**Homo sapiens Hemoglobin subunit beta (HBB) (entries 1 to 234 of 468)**

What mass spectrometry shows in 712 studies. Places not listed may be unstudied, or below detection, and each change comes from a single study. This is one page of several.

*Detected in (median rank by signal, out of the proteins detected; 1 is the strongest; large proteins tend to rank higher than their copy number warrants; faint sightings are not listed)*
glioblastoma tumor	#1 of 3100 (1 study)
subcutaneous adipose tissue	#1 of 3100 (4 studies, 1 to 2)
gingival crevicular fluid (Homo sapiens with microbial community)	#1 of 2500 (1 study)
adrenal medulla	#1 of 2400 (1 study)
head and neck squamous cell carcinoma tumor	#2 of 9200 (1 study)
infected red blood cells (Plasmodium falciparum with Homo sapiens)	#1 of 1900 (1 study)
bone marrow reticulocytes	#1 of 1700 (1 study)
mural thrombus	#1 of 1700 (1 study)
amygdala	#1 of 1700 (1 study)
lung alveoli	#1 of 1700 (1 study)
jejunal mucosa	#2 of 6400 (1 study)
tonsil	#2 of 3600 (2 studies, 1 to 2)
gingiva	#1 of 1400 (1 study)
kidney tubules	#2 of 5000 (1 study)
lung tumor	#2 of 4700 (5 studies, 1 to 3)
reticulocytes	#1 of 1200 (1 study)
thyroid gland	#2 of 4000 (3 studies, 1 to 44)
aortic valve	#2 of 3800 (1 study)
paraganglioma	#2 of 3500 (1 study)
lung adenocarcinoma	#2 of 4800 (2 studies, 1 to 4)
vertebral bone marrow	#1 of 760 (1 study)
adrenal gland	#3 of 6300 (3 studies, 1 to 12)
melanoma	#3 of 6100 (2 studies, 2 to 4)
arterial media	#1 of 670 (1 study)
lung	#2 of 2600 (11 studies, middle half 1 to 4)
anus	#2 of 2600 (1 study)
epithelium overlying fibroblastic foci	#2 of 2500 (1 study)
intestine	#2 of 2400 (2 studies, 1 to 3)
left atrium	#3 of 5300 (1 study)
trigeminal ganglion	#2 of 2300 (1 study)
visceral adipose tissue	#2 of 2300 (3 studies, 1 to 2)
high-grade glioma	#2 of 3500 (2 studies, 2 to 3)
vestibular schwannoma	#1 of 530 (1 study)
liver	#3 of 4700 (19 studies, middle half 2 to 7)
bile	#2 of 2000 (2 studies, 1 to 3)
red blood cells	#1 of 480 (8 studies, middle half 1 to 1)
thyroid	#2 of 1900 (3 studies, 2 to 6)
temporal artery	#3 of 4200 (1 study)
ovarian tumor	#4 of 7300 (3 studies, 1 to 5)
seminal vesicle	#2 of 1800 (1 study)
peripheral nerve	#1 of 450 (1 study)
colorectal tumor	#3 of 4000 (5 studies, 1 to 3)
thrombus	#2 of 1800 (2 studies, 1 to 3)
cerebral arteries	#1 of 430 (1 study)
colon mucosa	#3 of 3700 (4 studies, 3 to 4)
ileum	#3 of 3500 (1 study)
brain capillary	#1 of 390 (1 study)
olfactory mucosa	#3 of 3300 (1 study)
middle temporal gyrus	#3 of 3200 (1 study)
spleen	#3 of 3200 (1 study)
sensorimotor cortex	#3 of 3200 (1 study)
placental villi (Homo sapiens with Zika virus)	#3 of 3200 (1 study)
medulla oblongata	#3 of 2900 (1 study)
Burkitt lymphoma tumor	#4 of 4900 (1 study)
pancreatic tumor	#3 of 2600 (3 studies, 3 to 5)
kidney	#3 of 2500 (9 studies, middle half 2 to 27)
meningioma	#2 of 1100 (3 studies, 1 to 4)
occipital artery	#4 of 4200 (1 study)
brain	#4 of 3800 (7 studies, 1 to 57)
sural nerve	#2 of 920 (1 study)
bile duct	#4 of 2800 (2 studies, 3 to 4)
glioblastoma	#3 of 2000 (4 studies, 2 to 4)
sonicate fluid	#3 of 1900 (2 studies, 1 to 5)
surgical drain fluid	#3 of 1700 (1 study)
oral squamous cell carcinoma	#5 of 4600 (1 study)
dorsolateral prefrontal cortex	#4 of 2800 (1 study)
placenta	#3 of 1600 (3 studies, 1 to 4)
colon	#4 of 2700 (9 studies, middle half 2 to 13)
drain fluid	#3 of 1500 (1 study)
mature scar	#3 of 1400 (1 study)
alveoli	#3 of 1400 (1 study)
abdominal aorta	#2 of 600 (1 study)
parietal cortex	#5 of 3700 (1 study)
dermis	#4 of 2300 (3 studies, 1 to 16)
breast	#4 of 2300 (6 studies, 1 to 44)
honeycomb cyst airway	#5 of 3500 (1 study)
meninges	#4 of 2800 (2 studies, 2 to 7)
mobilized peripheral blood CD34+ cells	#8 of 8300 (1 study)
placental villi	#5 of 3200 (1 study)
endometrium	#6 of 4000 (1 study)
duodenum	#4 of 1300 (2 studies, 2 to 5)
blood	#3 of 950 (3 studies, 1 to 3)
temporal lobe	#6 of 3800 (1 study)
cerebellum	#6 of 3700 (3 studies, 4 to 16)
carotid atherosclerotic plaque	#6 of 3000 (2 studies, 5 to 7)
colon submucosa/wall	#6 of 3000 (1 study)
medulloblastoma tumor	#10 of 8300 (1 study)
medulloblastoma	#10 of 8200 (1 study)
peritoneum	#2 of 320 (1 study)
nasal mucosa	#6 of 2400 (2 studies, 2 to 9)
occipital cortex	#7 of 3800 (1 study)
carotid artery	#4 of 1200 (2 studies, 3 to 5)
lymph	#2 of 250 (1 study)
frontal cortex	#8 of 3500 (4 studies, 2 to 16)
right atrial appendage	#8 of 3900 (1 study)
lymph node perfusate	#5 of 1500 (1 study)
metastatic tumor	#6 of 2100 (1 study)
kidney tubulointerstitium	#11 of 6800 (1 study)
pancreas	#7 of 2600 (5 studies, 3 to 440)
skeletal muscle	#6 of 2100 (16 studies, middle half 5 to 12)
infrarenal aorta	#7 of 2300 (1 study)
colorectal adenoma	#10 of 5200 (2 studies, 9 to 12)
jaw bone	#2 of 190 (1 study)
tumor interstitial fluid	#6 of 1400 (2 studies, 1 to 10)
femoral artery	#9 of 3600 (1 study)
kidney stone	#3 of 400 (1 study)
myocardium	#8 of 2800 (1 study)
skin	#6 of 1800 (16 studies, middle half 2 to 37)
metastatic pancreatic ductal adenocarcinoma tumor	#13 of 7000 (1 study)
prostate	#6 of 1600 (4 studies, 3 to 14)
fibroblastic foci	#8 of 2000 (2 studies, 5 to 10)
melanoma tumor	#9 of 2700 (1 study)
leukemic stem/progenitor cells	#16 of 7800 (1 study)
skull bone marrow	#12 of 4300 (1 study)
wound fluid	#5 of 750 (1 study)
hippocampus	#12 of 4100 (2 studies, 6 to 18)
stool microbiome (microbial community with Homo sapiens)	#5 of 720 (1 study)
ascending colon	#9 of 2300 (1 study)
amnion	#9 of 2100 (1 study)
muscle-tendon tissue	#11 of 3000 (1 study)
uterosacral ligament	#6 of 870 (1 study)
dental pulp	#6 of 870 (1 study)
substantia nigra	#12 of 3200 (4 studies, 3 to 21)
nasal secretions	#8 of 1400 (1 study)
oral squamous cell carcinoma tissue	#9 of 1700 (1 study)
gastric tumor tissue immune cells	#9 of 1600 (1 study)
pancreatic stroma	#10 of 2000 (1 study)
olfactory bulb	#12 of 3000 (2 studies, 6 to 19)
distal colon	#9 of 1600 (1 study)
terminal ileum	#9 of 1500 (1 study)
pancreatic tumor epithelium	#13 of 3200 (1 study)
gingival crevicular fluid	#7 of 880 (1 study)
skull	#16 of 4200 (2 studies, 9 to 22)
ovary	#14 of 3600 (2 studies, 2 to 27)
uterine fluid	#12 of 2400 (1 study)
appendix	#11 of 2000 (1 study)
brainstem	#16 of 4000 (1 study)
proximal colon	#10 of 1600 (1 study)
esophagus	#14 of 2800 (6 studies, 5 to 240)
ovarian carcinoma	#18 of 4400 (1 study)
glomeruli	#8 of 790 (5 studies, 3 to 20)
chorionic villus	#8 of 680 (1 study)
temporal cortex	#22 of 4800 (2 studies, 9 to 34)
jejunum	#4 of 160 (1 study)
glomerulus	#13 of 1600 (6 studies, 1 to 23)
cerebral cortex	#24 of 5500 (5 studies, 3 to 36)
white matter	#14 of 2000 (4 studies, 6 to 55)
right atrium	#24 of 5200 (2 studies, 3 to 45)
pancreatic tumor stroma	#15 of 1900 (1 study)
breast tumor	#19 of 2900 (7 studies, 6 to 62)
small airway	#18 of 2600 (1 study)
mammary gland	#11 of 950 (1 study)
mitral valve	#16 of 1900 (2 studies, 14 to 17)
heart	#19 of 2800 (5 studies, 1 to 52)
pelvis bone marrow	#28 of 5500 (1 study)
thoracic aorta	#32 of 6800 (1 study)
cerebral thrombus	#9 of 530 (1 study)
pelvis	#30 of 5400 (1 study)
vertebra bone marrow	#31 of 5400 (1 study)
teratoma	#25 of 3400 (1 study)
lymph node	#20 of 2000 (1 study)
craniopharyngioma	#27 of 3600 (1 study)
vertebra	#35 of 5700 (1 study)
bronchoalveolar lavage fluid (Homo sapiens with Severe acute respiratory syndrome coronavirus 2)	#13 of 720 (1 study)
right ventricle myocardium	#25 of 2600 (1 study)
left ventricle	#36 of 5000 (5 studies, 9 to 140)
cerebellar cortex	#18 of 1100 (2 studies, 13 to 24)
tooth dentine	#6 of 120 (1 study)
bronchoalveolar lavage fluid	#24 of 1800 (5 studies, 3 to 37)
neural retina	#16 of 810 (1 study)
motor cortex	#32 of 3000 (1 study)
synovial membrane	#50 of 7000 (1 study)
outer annulus fibrosus	#24 of 1500 (1 study)
gastric tumor stroma	#25 of 1500 (1 study)
heart left ventricle	#34 of 2800 (4 studies, 21 to 120)
epiretinal membrane	#22 of 1200 (1 study)
interventricular septum	#48 of 5400 (1 study)
coronary artery	#20 of 880 (1 study)
exocrine pancreas parenchyma	#35 of 2500 (1 study)
left atrial appendage	#33 of 2200 (1 study)
tubulointerstitium	#26 of 1300 (1 study)
dentate gyrus	#51 of 4900 (1 study)
brain parenchyma	#18 of 570 (1 study)
soleus muscle	#52 of 4700 (2 studies, 6 to 99)
retina	#52 of 4100 (2 studies, 18 to 86)
seminal plasma	#23 of 780 (1 study)
breast lobules	#25 of 900 (1 study)
pleura	#63 of 5500 (1 study)
inner annulus fibrosus	#27 of 970 (1 study)
left ventricle myocardium	#45 of 2700 (3 studies, 24 to 160)
upper respiratory tract swabs (Homo sapiens with Severe acute respiratory syndrome coronavirus 2)	#31 of 1200 (1 study)
vertebral bone	#17 of 360 (1 study)
Purkinje cells	#55 of 3400 (1 study)
inner limiting membrane	#25 of 670 (1 study)
dorsal subventricular zone	#27 of 770 (1 study)
frontal lobe	#56 of 3000 (1 study)
NP/inner annulus fibrosus	#35 of 990 (1 study)
prefrontal cortex	#80 of 5000 (2 studies, 14 to 150)
articular cartilage	#71 of 3800 (2 studies, 29 to 110)
platelets	#68 of 3500 (3 studies, 58 to 410)
IVF culture medium	#11 of 88 (1 study)
semen	#50 of 1800 (1 study)
cerebellar white matter	#37 of 890 (1 study)
iris	#70 of 2800 (1 study)
skin tumor	#79 of 3500 (2 studies, 64 to 94)
cervix	#29 of 460 (1 study)
diffuse intrinsic pontine glioma cells	#49 of 1200 (1 study)
peripheral blood leukocytes	#90 of 4100 (1 study)
tumor	#110 of 6200 (1 study)
vagina (microbial community with Homo sapiens)	#34 of 520 (1 study)
urinary bladder	#82 of 3100 (2 studies, 3 to 160)
nucleus pulposus	#32 of 450 (2 studies, 31 to 34)
spinal cord	#44 of 820 (1 study)
lateral ganglionic eminence	#43 of 770 (1 study)
exocrine pancreas	#130 of 6700 (1 study)
adipose tissue mast cells	#85 of 3000 (1 study)
blood plasma (Homo sapiens with Severe acute respiratory syndrome coronavirus 2)	#28 of 290 (1 study)
medial ganglionic eminence	#49 of 760 (1 study)
pancreatic islets	#120 of 4100 (2 studies, 92 to 150)
saliva (microbial community with Homo sapiens)	#72 of 1200 (2 studies, 32 to 110)
blood plasma	#36 of 310 (70 studies, middle half 25 to 60)
sputum	#68 of 960 (5 studies, 1 to 350)
kidney cortex	#130 of 3100 (3 studies, 63 to 190)
exhaled breath condensate	#39 of 270 (1 study)
gastric tumor tissue	#91 of 1500 (1 study)
epidermis	#58 of 600 (3 studies, 22 to 82)
dental plaque (microbial community with Homo sapiens)	#120 of 2500 (1 study)
blood serum	#44 of 320 (28 studies, middle half 34 to 64)
vitreous humor	#62 of 600 (4 studies, 15 to 140)
striatum	#74 of 840 (1 study)
follicular fluid	#64 of 590 (2 studies, 56 to 71)
amniotic fluid cells	#110 of 1800 (3 studies, 78 to 840)
intermediate monocytes	#180 of 4100 (1 study)
palmar fascia	#36 of 160 (1 study)